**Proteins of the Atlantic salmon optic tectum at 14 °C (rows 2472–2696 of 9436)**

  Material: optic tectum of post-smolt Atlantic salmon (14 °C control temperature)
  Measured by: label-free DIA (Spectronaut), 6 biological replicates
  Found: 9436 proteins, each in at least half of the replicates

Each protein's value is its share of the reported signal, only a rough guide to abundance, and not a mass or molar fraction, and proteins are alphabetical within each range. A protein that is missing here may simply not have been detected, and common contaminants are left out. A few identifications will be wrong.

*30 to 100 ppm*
4F2 cell-surface antigen heavy chain (4F2); Fructose-bisphosphate aldolase (ALDOB); Actin-related protein 2/3 complex subunit 5 (ARPC5); Copper transport protein ATOX1 isoform X1 (atox1); Calcium-transporting ATPase (atp2a2); BCL2-associated athanogene 6 (bag6); Brain acid soluble protein 1 (basp1); Carbonic anhydrase (ca5a); CD99 antigen (CD99); Costars family protein ABRACL (cf115); Coiled-coil-helix-coiled-coil-helix domain-containing protein 2 (CHCH2); Charged multivesicular body protein 2a (Chmp2a); Ester hydrolase C11orf54 homolog (CK054); Beta-Ala-His dipeptidase (CNDP1); Canopy homolog 2 (CNPY2); Ubiquinone biosynthesis monooxygenase COQ6, mitochondrial (coq6); COP9 signalosome complex subunit 3 (CSN3); COP9 signalosome complex subunit 6 (CSN6); Dolichyl-diphosphooligosaccharide--protein glycosyltransferase subunit DAD1 (DAD1); Phospholipase DDHD2 isoform X1 (ddhd2); RNA helicase (ddx3x); DmX-like protein 1 isoform X1 (dmxl1); Eukaryotic translation initiation factor 3 subunit K (EIF3K); Erlin-2 (ERLN2); Ermin (ermn); Electron transfer flavoprotein-ubiquinone oxidoreductase (ETFD); Protein FAM210A (fam210a); Fibroblast growth factor (fgf12).
peptidylprolyl isomerase (FKB10); Flotillin (FLOT1); Elongation factor G, mitochondrial (gfm1); Haloacid dehalogenase-like hydrolase domain-containing protein 3 (hdhd3); Immunoglobulin superfamily member 8 (igsf8); Integrin beta (ITB1); 2-amino-3-ketobutyrate coenzyme A ligase, mitochondrial (KBL); Kelch repeat and BTB domain-containing protein 11 (kbtbd11); WASH complex subunit 5 (kiaa0196); Hyperosmotic glycine rich protein (LOC100136385); Noelin isoform X2 (LOC100196865); Exportin-1 (LOC100380723); Transporter (LOC106560993); Protein kinase C and casein kinase II substrate protein 3-like (LOC106561943); Prothrombin (LOC106561958); Dynein light intermediate chain (LOC106561980); Aldehyde dehydrogenase family 1 member A3-like (LOC106562593); Phosphatidylinositol transfer protein beta isoform-like isoform X2 (LOC106562676); NAD kinase 2, mitochondrial (LOC106563865); Phosphatidylinositol transfer protein alpha isoform-like (LOC106563942); Uncharacterized protein isoform X1 (LOC106564395); Structural maintenance of chromosomes protein (LOC106564479); Voltage-dependent calcium channel subunit alpha-2/delta-2-like (LOC106565177); Glutaredoxin-1 (LOC106565191); Copine-9-like isoform X1 (LOC106565248); Hamartin-like (LOC106565454); Guanine nucleotide-binding protein G(K) subunit alpha-like (LOC106565669); Immunoglobulin superfamily member 21-like isoform X1 (LOC106565900).
F-actin-capping protein subunit alpha (LOC106566046); Glutathione peroxidase (LOC106566059); Adenosine deaminase (LOC106567100); NMDA receptor synaptonuclear signaling and neuronal migration factor-like (LOC106567246); Neurofascin-like isoform X1 (LOC106567268); Teneurin-2-like isoform X1 (LOC106567418); SH3-containing GRB2-like protein 3-interacting protein 1 (LOC106568723); Pitrilysin metalloproteinase 1 (LOC106568831); Tenascin-R-like isoform X1 (LOC106569075); Adhesion G protein-coupled receptor L2-like isoform X1 (LOC106569141); Proteasome subunit beta (LOC106569426); non-specific serine/threonine protein kinase (LOC106569837); Hepatoma-derived growth factor-like (LOC106570204); Serine/arginine-rich splicing factor 10-like isoform X1 (LOC106570375); Small nuclear ribonucleoprotein Sm D1 (LOC106570608); Phosphatidylinositide phosphatase SAC1-B (LOC106570670); Hippocalcin-like protein 1 (LOC106570710); Cat eye syndrome critical region protein 5-like isoform X1 (LOC106571904); Glutamate receptor (LOC106572833); 5'-nucleotidase domain-containing protein 3-like (LOC106573039); Hypoxanthine phosphoribosyltransferase (LOC106573384); Talin-2 isoform X1 (LOC106573504); Protein Dos-like isoform X1 (LOC106573603); Retinol dehydrogenase 7-like (LOC106574554); Kalirin-like (LOC106575792); CUGBP Elav-like family member 2 isoform X1 (LOC106576215); Nuclear receptor-interacting protein 2-like (LOC106576286); Serine/threonine-protein kinase 38-like (LOC106576417).
Bifunctional 3'-phosphoadenosine 5'-phosphosulfate synthase 2-like (LOC106577008); Serine/threonine-protein phosphatase 2A 55 kDa regulatory subunit B (LOC106577354); Protein transport protein Sec31A-like isoform X1 (LOC106577393); Short/branched chain specific acyl-CoA dehydrogenase, mitochondrial-like (LOC106577431); Ras-related protein Rab-39B-like (LOC106578049); Protein-serine/threonine kinase (LOC106578452); Stress-activated protein kinase JNK (LOC106579004); Protein FAM171A2-like (LOC106579122); SRC kinase signaling inhibitor 1-like isoform X1 (LOC106579341); ER membrane protein complex subunit 9-like isoform X1 (LOC106579550); Aspartyl/asparaginyl beta-hydroxylase-like isoform X1 (LOC106579584); GTPase-activating protein and VPS9 domain-containing protein 1-like isoform X1 (LOC106579890); DENN domain-containing protein 4B-like isoform X1 (LOC106580258); S-adenosylmethionine synthase (LOC106580346); Inositol polyphosphate 5-phosphatase K-like isoform X1 (LOC106580349); AP-3 complex subunit mu-2-like isoform X1 (LOC106580492); Proteasome subunit alpha type (LOC106580837); T-complex protein 1 subunit zeta-like (LOC106581054); Calcium-binding mitochondrial carrier protein Aralar1-like (LOC106581769); ATP synthase-coupling factor 6, mitochondrial (LOC106581902); High-affinity choline transporter 1-like isoform X1 (LOC106582209); Succinate--CoA ligase (LOC106582245); Small ubiquitin-related modifier (LOC106582552); Ubiquinol-cytochrome-c reductase complex assembly factor 1 (LOC106582647); Poly(RC)-binding protein 2-like isoform X1 (LOC106582661); DCC-interacting protein 13-alpha-like isoform X1 (LOC106582698); receptor protein-tyrosine kinase (LOC106582986); DnaJ homolog subfamily C member 11-like (LOC106583132).
WD repeat-containing protein 1-like isoform X1 (LOC106583413); Calcium-transporting ATPase (LOC106583902); Tumor suppressor candidate 5 homolog (LOC106583942); dimethylargininase (LOC106584046); Acyl-CoA-binding domain-containing protein 6 (LOC106584314); RNA-binding protein EWS-like isoform X1 (LOC106584976); AP-3 complex subunit mu-2 (LOC106585102); non-specific serine/threonine protein kinase (LOC106585138); Neurofilament light polypeptide-like isoform X1 (LOC106585566); MOB-like protein phocein isoform X3 (LOC106586370); Sorting nexin-27-like isoform X1 (LOC106588177); Centrosomal protein of 170 kDa-like isoform X1 (LOC106588807); RNA binding protein fox-1 homolog 2-like (LOC106589006); Prosaposin-like isoform X1 (LOC106589952); Dihydrolipoyllysine-residue succinyltransferase component of 2-oxoglutarate dehydrogenase complex, mitochondrial (LOC106590001); Nuclear receptor-binding protein 2-like (LOC106590177); Late secretory pathway protein AVL9 homolog isoform X1 (LOC106590310); Disco-interacting protein 2 homolog C-like (LOC106590456); Ankyrin-2-like (LOC106591060); Uncharacterized protein LOC106591099 isoform X1 (LOC106591099); Beta-2-microglobulin (LOC106592944); AP complex subunit sigma (LOC106593481); Translocation protein SEC63 homolog isoform X1 (LOC106593828); Glutaredoxin 3-like (LOC106593871); Fascin-like (LOC106599073); Ras-related protein Rab-3 (LOC106601190); Protein TANC2-like isoform X1 (LOC106601254); THO complex subunit 4-like isoform X1 (LOC106601422).
PDZ domain-containing protein GIPC1-like (LOC106601663); GTP-binding protein 1-like isoform X1 (LOC106601690); C-Jun-amino-terminal kinase-interacting protein 4-like (LOC106601728); Protein Njmu-R1-like isoform X1 (LOC106601793); Serine/threonine-protein kinase DCLK2-like (LOC106602362); High mobility group protein B2-like isoform X1 (LOC106602389); Protein NipSnap homolog 2-like (LOC106602830); Misshapen-like kinase 1 isoform X1 (LOC106603600); RNA-binding protein Nova-1-like isoform X1 (LOC106603702); Disks large homolog 2 isoform X1 (LOC106603804); Transcription elongation regulator 1-like (LOC106603877); Microtubule-actin cross-linking factor 1, isoforms 1/2/3/5-like isoform X1 (LOC106605063); Myelin-associated glycoprotein-like isoform X1 (LOC106605238); Poliovirus receptor-like isoform X1 (LOC106605406); NAC-alpha domain-containing protein 1-like (LOC106605423); Cellular retinoic acid-binding protein 2-like (LOC106605806); 40S ribosomal protein S27 (LOC106605923); RNA-binding protein cabeza-like (LOC106606097); 39S ribosomal protein L12, mitochondrial-like isoform X1 (LOC106606250); Brain-specific angiogenesis inhibitor 1-associated protein 2 (LOC106606286); Serine/threonine-protein phosphatase 2A 55 kDa regulatory subunit B (LOC106607298); Ubiquitin-conjugating enzyme E2 D4-like isoform X1 (LOC106607701); Probable N-acetyltransferase CML1 isoform X1 (LOC106607815); EH domain-containing protein 3 isoform X1 (LOC106607831); 40S ribosomal protein S17 (LOC106607915); Heme-binding protein 2-like (LOC106608028); Protein EFR3 homolog B isoform X1 (LOC106608035); Platelet-activating factor acetylhydrolase (LOC106608114).
Sodium/potassium/calcium exchanger 2-like isoform X1 (LOC106609072); Leucine-rich repeat LGI family member 2-like (LOC106609075); protein-tyrosine-phosphatase (LOC106609210); Protein phosphatase 1 regulatory subunit (LOC106609419); DNA-directed RNA polymerase II subunit 1-like (LOC106609894); Parvalbumin (LOC106610070); Zinc finger protein 638-like isoform X1 (LOC106610436); MAM domain-containing glycosylphosphatidylinositol anchor protein 2-like isoform X1 (LOC106610665); Striatin-3-like (LOC106611207); Sodium/potassium-transporting ATPase subunit beta (LOC106612413); Cullin-3-like isoform X1 (LOC106612448); Arfaptin-2-like isoform X1 (LOC106612869); Unconventional myosin-XVIIIa-like isoform X1 (LOC106613097); Regulator of nonsense transcripts 1-like isoform X1 (LOC106613627); Ryanodine receptor 2-like (LOC106613696); Leucine rich repeat containing 40 (lrrc2); Calcium uniporter protein (mcu); Myosin light polypeptide 6B (MYL6B); NDRG3 (NDRG3); NADH dehydrogenase [ubiquinone] 1 beta subcomplex subunit 2, mitochondrial (NDUB2); NADH dehydrogenase [ubiquinone] flavoprotein 2, mitochondrial (NDUV2); Neuroserpin (NEUS); Na(+)/H(+) exchange regulatory cofactor NHE-RF (NHERF); Cytosolic purine 5'-nucleotidase isoform X1 (nt5c2); Tyrosine-protein kinase receptor (ntrk2); phosphoglucomutase (alpha-D-glucose-1,6-bisphosphate-dependent) (pgm1); phosphorylase kinase (PHKG2); Mitochondrial-processing peptidase subunit beta (pmpcb).
Lipid phosphate phosphohydrolase 3 isoform X1 (ppap2b); cAMP-dependent protein kinase type I-alpha regulatory subunit (prkar1a); ribose-phosphate diphosphokinase (prps1); Proteasome activator complex subunit 2 (PSME2); Protein quaking isoform X1 (qki); 60S ribosomal protein L12 (RM11); Renalase isoform X1 (rnls); 40S ribosomal protein S26 (RS26); Ras suppressor protein 1 isoform X1 (rsu1); Reticulon (rtn3); Signal peptidase complex catalytic subunit SEC11 (SC11A); Protein transport protein Sec61 subunit gamma (SC61G); Sterol carrier protein 2 (scp2); Splicing factor 3B subunit 2 isoform X1 (sf3b2); Vesicular glutamate transporter 2 (slc17a6); Long-chain fatty acid transport protein 4 (slc27a4); Translocon-associated protein subunit alpha (ssr1); Serine/threonine-protein kinase 24 (stk24); THAP domain-containing protein 4 (thap4); Threonine synthase-like 2 (thnsl2); Transmembrane protein 14C (TM14C); ER membrane protein complex subunit 6 (TMM93); Trafficking protein particle complex subunit (trappc1); Twinfilin-1 (TWF1); ATP binding protein associated with cell differentiation (txndc9); Thioredoxin-like 1 (txnl1); von Willebrand factor A domain-containing protein 8 (vwa8); WD repeat domain phosphoinositide-interacting protein 1 isoform X1 (wipi1).
Protein YIPF3 (YIPF3).